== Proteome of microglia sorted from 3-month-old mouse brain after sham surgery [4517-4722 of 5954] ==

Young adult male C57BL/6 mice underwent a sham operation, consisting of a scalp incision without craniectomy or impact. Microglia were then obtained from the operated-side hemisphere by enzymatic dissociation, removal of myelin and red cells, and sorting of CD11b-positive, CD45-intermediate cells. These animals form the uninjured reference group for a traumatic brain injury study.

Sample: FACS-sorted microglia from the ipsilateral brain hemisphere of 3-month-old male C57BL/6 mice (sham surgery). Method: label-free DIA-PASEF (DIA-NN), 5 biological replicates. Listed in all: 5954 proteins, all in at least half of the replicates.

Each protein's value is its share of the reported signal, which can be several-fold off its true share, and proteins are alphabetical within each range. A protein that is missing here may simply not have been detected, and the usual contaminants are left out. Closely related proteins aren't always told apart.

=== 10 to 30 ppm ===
* Abhd10
* Abhd16a
* Abitram
* Acd
* Actr6
* Afg2a
* Agr3
* Alkbh5
* Amacr
* Anapc2
* Anapc5
* Anapc7
* Ankhd1
* Ano6
* Antkmt
* Ap1g2
* Ap5b1
* Arih2
* Ark2n
* Atg7
* B3gat3
* C9orf72
* Cav1
* Ccm2
* Ccnt1
* Ccz1
* Cdc23
* Cep192
* Cep57
* Chd9
* Chid1
* Cib1
* Clptm1l
* Cnbp
* Cox20
* Cox7a1
* Cpeb2
* Crtc3
* Cyb5d2
* Cyhr1
* Dag1
* Dck
* Dennd1a
* Derl1
* Desi1
* Dhfr
* Dhx29
* Diaph1
* Dnaaf5
* Dnajc19
* Dyrk1a
* Ehbp1l1
* Ell
* Fadd
* Fam118b
* Fam136a
* Fbrsl1
* Fkbp7
* Flad1
* Fuca2
* Gda
* Gfer
* Gfpt1
* Gna11
* Gnpnat1
* Gsk3a
* Gykl1
* H2-Eb1
* Heatr1
* Herc2
* Hmg20b
* Hs2st1
* Ifi204
* Inpp5f
* Ints2
* Ints9
* Ipo4
* Isoc2b
* Itpk1
* Kat8
* Kdm5a
* Kdsr
* Kin
* Kyat3
* Leng8
* Limk1
* Lin54
* Lsm1
* Lsm5
* Luzp2
* Mag
* Map3k3
* Mbnl2
* Mcm7
* Mcrs1
* Mdn1
* Med13
* Med16
* Med6
* Mkrn2
* Morc2a
* Mrpl11
* Mrpl3
* Mrpl57
* Mrps11
* Mrps21
* Mrps31
* Msl2
* Myo1e
* Naa35
* Nabp2
* Naip2
* Ncdn
* Neb
* Nrde2
* Nrxn1
* Nsmce2
* Nt5c3b
* Ofd1
* Ogdhl
* Ogg1
* Osbpl2
* Otud7b
* Parp12
* Pcgf1
* Pcsk1n
* Pde4dip
* Pdpk1
* Phf14
* Phip
* Pi4ka
* Pigb
* Pigu
* Pik3r5
* Pla2g7
* Pnpla8
* Pnpt1
* Pold1
* Polr3d
* Prag1
* Ptcd3
* Ptprz1
* UPF0598 protein C8orf82 homolog (Q8VE95)
* Rab28
* Rab2b
* Rbl2
* Rbm15b
* Rbm19
* Rcl1
* Rhot2
* Rif1
* Rmc1
* Rnasel
* Rnf31
* Rrp15
* Rsbn1
* Samd1
* Sclt1
* Scyl2
* Sec14l2
* Selenoh
* Selenoo
* Senp1
* Sh2b2
* Sh3gl2
* Sirt5
* Slc25a10
* Slc25a13
* Slc35e1
* Slc9a1
* Smg8
* Spice1
* Surf1
* Surf2
* Tamm41
* Tap1
* Tbce
* Tbp
* Tcf20
* Tcf4
* Tmem168
* Tnfaip3
* Tp53rkb
* Tprkb
* Traf3ip3
* Trim21
* Trim29
* Trim65
* Trip10
* Trit1
* Tut7
* Ubn2
* Usp46
* Vrk3
* Wdfy3
* Wdr13
* Wdr43
* Wdr70
* Wls
* Zfp644
* Zgpat
* Znf346
* Znf451
* Znf524
* Znf629
* Zzz3